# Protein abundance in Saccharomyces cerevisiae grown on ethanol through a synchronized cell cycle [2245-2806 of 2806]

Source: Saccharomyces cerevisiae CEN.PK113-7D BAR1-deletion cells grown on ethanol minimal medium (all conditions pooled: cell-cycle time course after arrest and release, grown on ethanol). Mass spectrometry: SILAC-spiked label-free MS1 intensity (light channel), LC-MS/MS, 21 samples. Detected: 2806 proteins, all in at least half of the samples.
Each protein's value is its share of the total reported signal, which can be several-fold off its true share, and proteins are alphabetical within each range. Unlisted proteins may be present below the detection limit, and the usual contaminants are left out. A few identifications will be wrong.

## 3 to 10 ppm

AAT1
ADD37
ADH4
AGC1
ALD2
ALY1
APL2
APL6
APM3
APS1
APS3
ARL3
ATG3
ATO2
ATP23
AVL9
BET4
BIK1
BMT5
BNI1
BPL1
BUD16
BUD27
BUD31
CAB5
CAF40
CAT5
CCC1
CCL1
CDC123
CDC14
CDC24
CDC31
COG3
COQ11
COX11
CPR2
CTK1
CUE1
DAL3
DBP1
DCD1
DDP1
DMA2
DUF1
DUG3
DUN1
ECM16
ECM32
ECM38
EMC5
ENA5/ENA2
EPL1
EPS1
ERG29
ERP3
EXO70
EXO84
EXP1
FAF1
FAT1
FCF1
FCP1
FCY2
FKH1
FTR1
GAL3
GAT1
GCN5
GEP7
GET2
HEL2
HEM14
HER1
HER2
HOC1
HPR1
HSF1
IES3
IGO2
INA22
INO80
IOC2
IPI1
IRC6
ISA1
JIP5
KAE1
KAP120
KRE6
KRE9
LCB2
LCL2
LCP5
LEA1
LEC1
LEM3
LIP2
LSM5
MAD2
MCM5
MCM7
MDE1
MED2
MFT1
MRX12
MSI1
MSN5
MSO1
MTR3
MYO1
NAB6
NGL1
NSG2
OCA5
OMA1
OMS1
OPY1
PAH1
PDC2
PDE2
PDP3
PDS5
PIH1
PIK1
PIN4
POL1
POP6
PPZ1
PRP11
PRP4
PSR1
PTC5
RAD30
RAD50
RAD59
RAM2
RCM1
RDH54
RGP1
RIM2
RKM4
RNA15
RPC34
RQC1
RRP45
RRT14
RSC1
RSC30
RSE1
RSN1
RTR1
SAP155
SCP1
SDH6
SDS24
SDT1
SED5
SET5
SFB2
SGF73
SHY1
SIP1
SKN7
SKT5
SLI15
SLM4
SLX9
SMD1
SNC1
SND1
SNL1
SNU114
SPT20
SPT7
SPT8
SRB7
SSA3
SWA2
SWC4
SWI6
SYO1
TBF1
TED1
TFA1
TFB1
TFB6
TIM22
TMA16
TMA23
TPK2
TRM9
TRS33
UPF3
UPS2
URB2
URM1
UTP23
UTP30
VAM7
VAN1
VFA1
VPS33
WHI4
YDL157C
YER034W
YER152C
YET1
YGL082W
YGL117W
YLR345W
YLR363W-A
YLR419W
YML082W
YMR196W
YOR022C
YOS9
YPK2
YTA7
YVC1

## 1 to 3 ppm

ABZ2
ACF4
ADP1
AEP2
AIM22
AIM3
AIM39
AKL1
ALG12
ALG2
ALG9
ALT2
APA2
APL1
APL3
APL4
ASG1
AST2
ATG18
ATG21
BEM4
BER1
BNI4
BOL3
BUD13
CAC2
CAF4
CCM1
CCW14
CDC7
CDD1
CFT2
CIN2
CNM67
COG5
COG7
COY1
CSM1
CST6
CTI6
CUS1
CWC24
CYC7
CYR1
DAD3
DAM1
DAP1
DAP2
DBF20
DBP6
DBR1
DEG1
DGK1
DHR2
DML1
DNF1
DOP1
DPB2
DPB3
DRN1
DUR1,2
ECI1
EFM3
ELO3
ELP6
ERG25
ERG7
FAU1
FCF2
FLC2
FMP40
FOL3
FPK1
FZO1
GAL11
GCR2
GET1
GFD1
GLO4
GPI8
GPN2
GPN3
GPX2
GSY1
GTF1
GTR1
GTR2
HDA2
HEH2
HRT1
HSE1
HSL7
IBA57
IES2
IES6
IOC3
IOC4
IRC25
IRR1
ISW2
IWR1
KAP114
KIN4
KRE5
KTR6
LDB7
LTO1
MAG1
MAG2
MCD1
MDR1
MED1
MED7
MGR1
MIT1
MKC7
MOT3
MPP6
MRF1
MRP35
MSK1
MSN2
MSR1
MSS18
MTR10
MYO4
NAT2
NAT3
NBA1
NBP2
NBP35
NDC1
NEO1
NMD2
NOP8
NSE4
NTC20
NUP85
NVJ2
OCA4
PAN3
PBP2
PCF11
PDR1
PDR12
PET100
PET127
PET54
PGD1
PHO2
PHO86
PHO87
PKC1
PKP1
PNG1
POL12
POL32
POM34
POP1
POP8
PRP46
PSY4
PTA1
PTC4
PTR3
PXP2
RAD3
RAD7
RBD2
RBS1
RGC1
RIM20
RIO1
RLF2
RNT1
RNY1
RPO41
RRP36
RRP40
RRP46
RTG1
RUB1
SAM35
SAP30
SCJ1
SCM4
SEA4
SEC16
SEC39
SFP1
SHE4
SIF2
SIR3
SLK19
SLM2
SLS1
SNF12
SNF5
SNP1
SOK1
SPC110
SPC24
SPC34
SPC42
SPE1
SST2
SSY5
STT4
STU2
SUM1
SWC5
TAF1
TAF6
TAF8
TAM41
TCO89
TEX1
TFB5
TFC1
THP2
TKL2
TOR1
TPO3
TRA1
TRM13
TRR2
TRS65
TRZ1
UBC5
UBP12
UBP13
UBX2
UBX5
UNG1
URB1
VAC14
VID30
VPS28
VPS36
VPS52
YAP1
YAP1801
YBP2
YBR225W
YCH1
YDR262W
YGR127W
YGR237C
YHC1
YJL049W
YML020W
YMR102C
YMR209C
YMR265C
YNL040W
YOR238W
YPP1

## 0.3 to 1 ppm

ABZ1
ADA2
ANR2
ASM4
BLM10
BOP2
BRN1
BRR2
BUD3
CDC16
CHS1
COG6
COG8
CTK3
DEP1
EAF5
ESC1
FAL1
FRE1
FYV8
GIS1
GNT1
GRC3
HXT3
JIP4
JJJ1
JSN1
KEX1
KIP3
LAA1
MET4
MLH1
MON2
MRS3
MRX1
MSL5
OCH1
ORC2
PGC1
PHO4
PHO90
PKH1
PRP28
PRR1
PSY2
REX3
RGA2
RTT107
SAC7
SAL1
SAS3
SDS3
SEC3
SGD1
SIR4
SIW14
SKG1
SLG1
SMC4
SMX3
SNT1
SNU71
SSH1
SSL2
TAF11
TFC3
TFC7
THO2
TIP20
TLG1
TOD6
UBR1
URK1
VHS2
VPS51
VTS1
YEH1
YNG2
ZDS1

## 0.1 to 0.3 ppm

AHC1
BSP1
JNM1
MET28
PHO23

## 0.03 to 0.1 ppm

ATF2